# C-terminal-binding protein 2 (Ctbp2), Mus musculus (entries 1 to 163 of 327)

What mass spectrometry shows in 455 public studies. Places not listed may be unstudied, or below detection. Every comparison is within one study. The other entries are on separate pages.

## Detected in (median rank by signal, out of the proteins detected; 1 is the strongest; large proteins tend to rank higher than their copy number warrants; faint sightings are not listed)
• cone photoreceptors; no. 150 of 1100 (1 study)
• gastruloids; no. 340 of 5000 (1 study)
• neural retina; no. 400 of 6200 (2 studies, 370 to 430)
• rod photoreceptors; no. 170 of 1100 (1 study)
• neocortex; no. 410 of 5100 (1 study)
• retina; no. 430 of 4400 (13 studies, middle half 340 to 490)
• neural progenitor cells; no. 330 of 2400 (3 studies, 300 to 970)
• kidney glomerulus; no. 760 of 8800 (1 study)
• spinal cord macrophages; no. 820 of 8400 (1 study)
• head; no. 690 of 5800 (1 study)
• embryonic stem cells; no. 650 of 4900 (26 studies, middle half 500 to 1000)
• pancreatic epithelial cells; no. 730 of 5400 (1 study)
• CGR8 cells; no. 780 of 6000 (1 study)
• somites; no. 870 of 7500 (1 study)
• retinal progenitor cells; no. 720 of 4700 (1 study)
• anterior presomitic mesoderm; no. 910 of 7500 (1 study)
• posterior presomitic mesoderm; no. 920 of 7400 (1 study)
• distal colon; no. 840 of 6000 (1 study)
• neural stem cells; no. 690 of 4000 (3 studies, 560 to 850)
• tendon; no. 520 of 2300 (1 study)
• proximal colon; no. 890 of 5900 (1 study)
• ileum; no. 920 of 6100 (1 study)
• late 1-cell embryo; no. 850 of 5200 (2 studies, 720 to 990)
• blood progenitor cells; no. 1100 of 8300 (1 study)
• N9 microglia; no. 1000 of 6300 (1 study)
• late 2-cell embryo; no. 930 of 5200 (2 studies, 800 to 1100)
• AML12 cells; no. 960 of 5600 (2 studies, 790 to 1100)
• bEnd.3 cells; no. 960 of 5300 (2 studies)
• embryo; no. 970 of 5400 (2 studies, 690 to 1300)
• embryonic cerebral cortex; no. 1000 of 6200 (2 studies, 1000 to 1100)
• NSC-34 cells; no. 1100 of 6300 (1 study)
• MII oocytes; no. 990 of 5200 (3 studies, 600 to 1400)
• gastric epithelial cells; no. 920 of 4400 (1 study)
• NCU10K cells; no. 870 of 3600 (1 study)
• tail tendon; no. 700 of 2300 (1 study)
• pluripotent stem cells; no. 1200 of 7000 (1 study)
• forebrain; no. 1300 of 7600 (1 study)
• iKras PDAC cells; no. 1100 of 5100 (1 study)
• lung adenocarcinoma cells; no. 1100 of 5500 (1 study)
• mIMCD-3 cells; no. 1100 of 5100 (2 studies, 1000 to 1200)
• microglia; no. 1200 of 6000 (9 studies, middle half 1100 to 1600)
• pancreatic cancer cells; no. 1300 of 7100 (1 study)
• cortical astrocytes; no. 1300 of 6500 (1 study)
• blastocyst; no. 1000 of 4300 (4 studies, 600 to 1100)
• kidney medullary cells; no. 1000 of 4200 (1 study)
• neuroblastoma tumor; no. 1500 of 8200 (2 studies, 1200 to 1800)
• primary myoblasts; no. 1200 of 5000 (2 studies, 1100 to 1300)
• J774A.1 cells; no. 1300 of 5900 (1 study)
• Paneth cells; no. 1100 of 4600 (1 study)
• immortalized macrophages; no. 1000 of 3400 (2 studies, 410 to 1600)
• mesangial cells; no. 1000 of 3500 (1 study)
• glomerular endothelial cells; no. 1100 of 4000 (1 study)
• cerebellum; no. 1300 of 5700 (8 studies, middle half 1200 to 1800)
• ovary; no. 1500 of 6900 (2 studies, 1100 to 1800)
• MIN6 cells; no. 1600 of 8300 (1 study)
• cultured hippocampal neurons; no. 1200 of 4400 (1 study)
• glomeruli; no. 1800 of 9700 (1 study)
• hematopoietic progenitor cells; no. 1500 of 6600 (1 study)
• preosteoclasts; no. 1400 of 5600 (1 study)
• oocytes and preimplantation embryos; no. 960 of 2600 (1 study)
• intestinal organoids; no. 1300 of 4600 (3 studies, 1000 to 1300)
• BMA3.1A7 cells; no. 1400 of 5500 (1 study)
• immortalized bone marrow-derived macrophages; no. 1400 of 5100 (3 studies, 1200 to 1900)
• small cell lung cancer cells; no. 1500 of 5700 (1 study)
• peritoneal macrophages; no. 1600 of 6800 (1 study)
• 4-cell embryo; no. 1200 of 3600 (2 studies, 1100 to 1300)
• IMG microglial cells; no. 1700 of 7700 (2 studies, 1700 to 1800)
• Paneth cells (Mus musculus with Salmonella enterica); no. 1300 of 4600 (1 study)
• blood basophils; no. 1200 of 3700 (1 study)
• renal proximal tubule cells; no. 920 of 2000 (1 study)
• spinal cord stem cell cultures; no. 1400 of 4900 (1 study)
• pancreatic cancer organoids; no. 1500 of 5100 (1 study)
• cultured microglia; no. 1700 of 7000 (1 study)
• muscle satellite cells; no. 1100 of 2700 (1 study)
• cortical neurons (Mus musculus with West Nile virus); no. 1400 of 4800 (1 study)
• liver endothelial cells; no. 1300 of 4100 (1 study)
• lung fibroblasts; no. 1800 of 7100 (1 study)
• metaphase II oocytes; no. 880 of 1600 (1 study)
• 1-cell embryo; no. 980 of 2000 (2 studies, 940 to 1000)
• AML cells; no. 1600 of 5600 (1 study)
• MPC3 cells; no. 1100 of 2500 (1 study)
• pericytes; no. 1600 of 5000 (1 study)
• RAW264.7 cells (Mus musculus with Streptococcus suis); no. 1200 of 2800 (1 study)
• cardiac outflow tract; no. 1800 of 6200 (1 study)
• sperm; no. 1500 of 4200 (3 studies, 760 to 1800)
• tenocytes; no. 1800 of 6200 (1 study)
• muscle stem cells; no. 1800 of 5900 (2 studies)
• NIH-3T3 cells; no. 1600 of 4600 (6 studies, 920 to 3400)
• cortical neurons; no. 1800 of 5800 (6 studies, 1500 to 4600)
• podocytes; no. 1700 of 5500 (2 studies, 1600 to 1800)
• Pfa1 embryonic fibroblasts; no. 1200 of 2800 (1 study)
• stomach; no. 2100 of 7700 (3 studies, 2100 to 2900)
• glomerulus; no. 1700 of 5100 (4 studies, 460 to 2700)
• 2-cell embryo; no. 1000 of 1800 (2 studies, 950 to 1100)
• colon; no. 1600 of 4400 (8 studies, middle half 1100 to 2000)
• inhibitory forebrain neurons; no. 1500 of 3800 (1 study)
• cortical GFP-negative cells; no. 1500 of 3900 (2 studies, 1400 to 1700)
• bone marrow-derived dendritic cells; no. 1300 of 2900 (2 studies, 1300 to 1400)
• skeletal muscle; no. 2000 of 6500 (3 studies, 1500 to 4100)
• mammary tumor cells; no. 1300 of 2800 (2 studies, 1200 to 1400)
• large intestine; no. 2100 of 7300 (1 study)
• RAW264.7 cells; no. 1800 of 5100 (4 studies, 1500 to 2200)
• fetal liver HSPCs; no. 1500 of 3800 (1 study)
• subcutaneous adipose tissue; no. 2000 of 6200 (2 studies, 1600 to 2400)
• cortical thymic epithelial cells; no. 1400 of 2900 (1 study)
• morula; no. 1700 of 4300 (2 studies, 1400 to 2000)
• cancer-associated fibroblasts; no. 1900 of 5500 (1 study)
• spleen; no. 2300 of 8100 (7 studies, 1700 to 5300)
• LLC cells; no. 1900 of 5500 (1 study)
• Hoxb8-FL cells; no. 1300 of 2600 (1 study)
• macrophages; no. 1900 of 5500 (2 studies, 1700 to 2100)
• embryonic fibroblasts; no. 1900 of 5500 (23 studies, middle half 1200 to 2200)
• back skin dermis; no. 1100 of 1900 (1 study)
• visceral adipose tissue; no. 2100 of 6300 (2 studies, 1700 to 2500)
• Hoxb8-derived macrophages; no. 1900 of 5100 (2 studies, 1800 to 2000)
• 8-cell embryo; no. 1300 of 2400 (3 studies, 750 to 1300)
• lung; no. 2000 of 5800 (15 studies, middle half 1800 to 2800)
• ear dermis; no. 1200 of 2000 (1 study)
• bone marrow-derived macrophages; no. 2000 of 5600 (10 studies, middle half 1600 to 2200)
• brain endothelial cells; no. 1800 of 4300 (5 studies, 540 to 2300)
• Hoxb8 progenitor cells; no. 1900 of 4800 (1 study)
• bone marrow neutrophils; no. 1800 of 4100 (2 studies, 1600 to 1900)
• B16 cells; no. 2000 of 5600 (1 study)
• intestinal epithelial cells; no. 2300 of 7300 (1 study)
• BV-2 cells; no. 2200 of 6100 (4 studies, 1300 to 2800)
• Purkinje cells; no. 1400 of 2600 (1 study)
• MutuDC cells; no. 2200 of 6400 (1 study)
• primary neurons; no. 2700 of 9200 (1 study)
• lung tumor; no. 2000 of 5000 (2 studies, 1300 to 2600)
• thoracic aorta; no. 2500 of 7900 (1 study)
• oocytes; no. 1700 of 3800 (4 studies, 680 to 3500)
• intestinal crypts; no. 1700 of 3800 (2 studies, 1700 to 1800)
• spinal cord neural stem cells; no. 2100 of 5400 (1 study)
• peritoneal exudate cells; no. 2000 of 4700 (1 study)
• alveolar type 2 cells; no. 1900 of 3700 (1 study)
• calvaria; no. 2100 of 4600 (1 study)
• cortical cultures (Mus musculus with Human alphaherpesvirus 1); no. 2000 of 4100 (1 study)
• pancreas; no. 2700 of 7400 (2 studies, 1700 to 3700)
• bone marrow; no. 2700 of 7600 (2 studies, 2400 to 3100)
• brown adipose tissue; no. 2400 of 6000 (4 studies, 1800 to 4000)
• splenic red pulp macrophages; no. 2500 of 6400 (1 study)
• midbrain; no. 2300 of 5100 (1 study)
• C2C12 cells; no. 2500 of 6100 (2 studies, 2200 to 2800)
• cortical cultures; no. 2100 of 4200 (1 study)
• peripheral nerve; no. 1700 of 2900 (1 study)
• Pfa1 cells; no. 2100 of 4100 (1 study)
• jejunum; no. 2400 of 5400 (3 studies, 1600 to 2700)
• right atrium; no. 2400 of 5500 (2 studies, 1800 to 3000)
• Neuro-2a cells; no. 2800 of 7200 (2 studies, 2300 to 3200)
• osteoclasts; no. 1900 of 3400 (1 study)
• peritoneal mast cells; no. 2200 of 4700 (1 study)
• sciatic nerve; no. 2600 of 6400 (5 studies, 1700 to 3600)
• sublingual gland; no. 2000 of 3900 (1 study)
• lung neutrophils; no. 2100 of 4000 (2 studies, 1700 to 2500)
• bone marrow monocytes; no. 2100 of 4100 (1 study)
• kidney tubules; no. 2600 of 6100 (2 studies, 2400 to 2700)
• intestine; no. 2900 of 7600 (3 studies, 2400 to 3900)
• embryo head; no. 2900 of 7400 (1 study)
• preMegE bone marrow progenitors; no. 2200 of 4200 (1 study)
• submandibular gland; no. 2100 of 3900 (1 study)
• alveolar macrophages; no. 2200 of 4000 (1 study)
• Hoxb8-derived neutrophils; no. 2100 of 3900 (1 study)
• superior mesenteric artery; no. 1700 of 2400 (1 study)